**ppc phosphoenolpyruvate carboxylase, Vibrio parahaemolyticus**

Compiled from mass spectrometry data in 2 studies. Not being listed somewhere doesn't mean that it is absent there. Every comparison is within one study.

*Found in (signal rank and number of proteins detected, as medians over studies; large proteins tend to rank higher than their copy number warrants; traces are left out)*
- biofilm [no. 100 of 1600 (1 study)]
- cultured cells [no. 430 of 2200 (1 study)]

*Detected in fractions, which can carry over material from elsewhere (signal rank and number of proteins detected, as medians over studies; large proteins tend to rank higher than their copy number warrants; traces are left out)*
- cultured cells, culture medium [no. 320 of 1200 (1 study)]